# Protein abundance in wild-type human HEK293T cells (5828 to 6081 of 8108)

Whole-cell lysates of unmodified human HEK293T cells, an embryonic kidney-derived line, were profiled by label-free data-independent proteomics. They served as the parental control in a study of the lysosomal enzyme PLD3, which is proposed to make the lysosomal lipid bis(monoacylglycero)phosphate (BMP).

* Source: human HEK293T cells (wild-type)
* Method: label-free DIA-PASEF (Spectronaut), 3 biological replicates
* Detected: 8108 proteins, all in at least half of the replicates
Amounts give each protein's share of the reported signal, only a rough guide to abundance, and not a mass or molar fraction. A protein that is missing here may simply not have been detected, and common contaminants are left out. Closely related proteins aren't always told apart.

DIAPH2: 13 ppm; AUH: 13 ppm; LBH: 13 ppm; WIPI2: 13 ppm; MT1X: 13 ppm; ISCA1: 13 ppm; KSR1: 13 ppm; CDC37L1: 13 ppm; TUT1: 13 ppm; SRGAP1: 13 ppm; KHK: 13 ppm; LLGL2: 13 ppm; HJURP: 13 ppm; LNPEP: 13 ppm; FBXO5: 13 ppm; FAM210B: 13 ppm; SLC19A1: 13 ppm; DENND5A: 13 ppm; VKORC1L1: 13 ppm; AMOTL1: 13 ppm; KLHL25: 13 ppm; ZNFX1: 13 ppm.
BBS2: 13 ppm; DMAC2: 13 ppm; ATP8A1: 13 ppm; TMEM115: 13 ppm; PSD3: 13 ppm; DNAL1: 13 ppm; HOOK2: 13 ppm; ANGEL1: 13 ppm; ZNHIT6: 13 ppm; TTC39A: 13 ppm; EXOG: 13 ppm; GOLM1: 13 ppm; MCM10: 13 ppm; PTEN: 13 ppm; GNG4: 13 ppm; CHD7: 13 ppm; MTIF3: 13 ppm; B3GAT3: 13 ppm; KANSL2: 13 ppm; SESTD1: 13 ppm; CNNM3: 13 ppm; PDZD8: 13 ppm.
MPDU1: 13 ppm; GALNS: 13 ppm; DTL: 13 ppm; TRIM47: 13 ppm; FANCG: 13 ppm; NGEF: 13 ppm; SYNJ2: 13 ppm; EPC2: 13 ppm; LTO1: 13 ppm; TMEM237: 13 ppm; CEBPB: 13 ppm; GMEB2: 13 ppm; RAB4B: 13 ppm; LRIF1: 13 ppm; CARNMT1: 13 ppm; C10orf4: 13 ppm; PKIB: 13 ppm; NEK4: 13 ppm; ARL14EP: 13 ppm; OGDHL: 13 ppm; IRAK4: 13 ppm; ADAT3: 13 ppm.
HDAC3: 13 ppm; SLC30A1: 13 ppm; LPIN3: 13 ppm; ALAD: 13 ppm; MKL1: 13 ppm; TEDC1: 13 ppm; MIDEAS: 13 ppm; ADAM9: 13 ppm; MIEF1: 13 ppm; MTURN: 13 ppm; HINT3: 13 ppm; PIK3CA: 13 ppm; MAP3K2: 13 ppm; PKP2: 13 ppm; TGFBR1: 13 ppm; XPA: 13 ppm; PRAME: 13 ppm; hCG_2002731: 13 ppm; MTNAP1: 12 ppm; ZCCHC4: 12 ppm; LENG9: 12 ppm; BLTP3B: 12 ppm.
ALG5: 12 ppm; TAF1B: 12 ppm; TANC2: 12 ppm; MACO1: 12 ppm; MTCL2: 12 ppm; MRPL42: 12 ppm; ALAS1: 12 ppm; CDC20: 12 ppm; PDE5A: 12 ppm; DOCK6: 12 ppm; AHDC1: 12 ppm; GUSB: 12 ppm; RDH10: 12 ppm; MMS22L: 12 ppm; EPB41L1: 12 ppm; PATZ1: 12 ppm; POMK: 12 ppm; RAPGEF2: 12 ppm; NFXL1: 12 ppm; SETX: 12 ppm; KIRREL1: 12 ppm; ARL6IP1: 12 ppm.
MIS18BP1: 12 ppm; AFTPH: 12 ppm; RBKS: 12 ppm; PDSS1: 12 ppm; ITGB3BP: 12 ppm; WDR47: 12 ppm; TBX2: 12 ppm; MON1B: 12 ppm; NOL12: 12 ppm; MRPL18: 12 ppm; C11orf96: 12 ppm; DUSP22: 12 ppm; NFKBIA: 12 ppm; FGFR1OP2: 12 ppm; B4DHD2 (cDNA FLJ55458, highly similar to Programmed cell death 6-interacting protein): 12 ppm; JADE3: 12 ppm; GCHFR: 12 ppm; TFDP1: 12 ppm; ARHGEF16: 12 ppm; FOXO1: 12 ppm; TCEAL4: 12 ppm; ATP11B: 12 ppm.
NXT2: 12 ppm; DNAJB2: 12 ppm; RRN3: 12 ppm; RC3H1: 12 ppm; MOB3A: 12 ppm; TCEANC2: 12 ppm; ARMCX5: 12 ppm; E2F6: 12 ppm; SPIN2A/SPIN2B: 12 ppm; LETMD1: 12 ppm; PHACTR2: 12 ppm; SP1: 12 ppm; CRMP1: 12 ppm; GYG2: 12 ppm; DPF1: 12 ppm; GPBP1L1: 12 ppm; SWI5: 12 ppm; PLEKHA8: 12 ppm; RCHY1: 12 ppm; UBE2G2: 12 ppm; IFT22: 12 ppm; RABEP2: 12 ppm.
METTL18: 12 ppm; TRDMT1: 12 ppm; RIPOR1: 12 ppm; UHRF2: 12 ppm; TIMM29: 12 ppm; KLHL7: 12 ppm; FDFT1: 12 ppm; KBTBD4: 12 ppm; ATF3: 12 ppm; ZER1: 12 ppm; TEAD1: 12 ppm; FBXW9: 12 ppm; RWDD2B: 12 ppm; C1orf174: 12 ppm; TRIM21: 12 ppm; ZMAT5: 12 ppm; NID1: 12 ppm; DPH7: 12 ppm; TPRG1L: 12 ppm; ZNF146: 12 ppm; A4ZI32 (Fanconi anemia core complex 100 kDa subunit): 12 ppm; PARP16: 12 ppm.
PNPLA6: 12 ppm; CCDC186: 12 ppm; TRIM9: 12 ppm; TYSND1: 12 ppm; SURF4: 12 ppm; UBAP1: 12 ppm; SIN3B: 12 ppm; SNX33: 12 ppm; INPP5K: 12 ppm; CDA: 12 ppm; LYRM2: 12 ppm; SPA17: 12 ppm; SDC1: 12 ppm; SALL1: 12 ppm; MMADHC: 12 ppm; MEX3D: 12 ppm; MRPL35: 12 ppm; METAP1D: 12 ppm; SKA2: 12 ppm; SELENOM: 12 ppm; TXNRD3: 12 ppm; ITGA1: 12 ppm.
SCAI: 12 ppm; NOCT: 12 ppm; TYK2: 12 ppm; RBFA: 12 ppm; SLC29A1: 12 ppm; HES1: 12 ppm; ATP5MJ: 12 ppm; GLT8D1: 12 ppm; PRAF2: 12 ppm; SAV1: 12 ppm; CD47: 12 ppm; FOXK1: 12 ppm; GORAB: 12 ppm; ZNF131: 12 ppm; ANKRD49: 12 ppm; SAP30L: 12 ppm; MLLT3: 12 ppm; MZT2A: 12 ppm; ND5: 12 ppm; UMAD1: 12 ppm; TNFAIP8: 12 ppm; ABHD17B: 12 ppm.
AGPAT3: 12 ppm; CAMK4: 12 ppm; AASDH: 12 ppm; NAA16: 12 ppm; INSR: 12 ppm; MRPL30: 12 ppm; SLC18B1: 12 ppm; TRMT61B: 12 ppm; DENND5B: 12 ppm; SLC29A2: 12 ppm; RAB3A: 12 ppm; POC5: 12 ppm; ABITRAM: 12 ppm; GABARAPL1: 12 ppm; FBLL1: 12 ppm; CWC25: 12 ppm; CEP128: 12 ppm; MIB1: 12 ppm; PPP2R5B: 12 ppm; DGKH: 12 ppm; B7Z4C7 (cDNA FLJ57321, moderately similar to Moesin): 12 ppm; STBD1: 12 ppm.
INA: 12 ppm; ZFYVE21: 12 ppm; MPHOSPH9: 12 ppm; RUSC1: 12 ppm; SLC30A7: 12 ppm; GPR89A/GPR89B: 12 ppm; KLHL36: 12 ppm; TOR2A: 12 ppm; FAM234A: 12 ppm; PTPN6: 12 ppm; BRF1: 12 ppm; CACNA2D1: 12 ppm.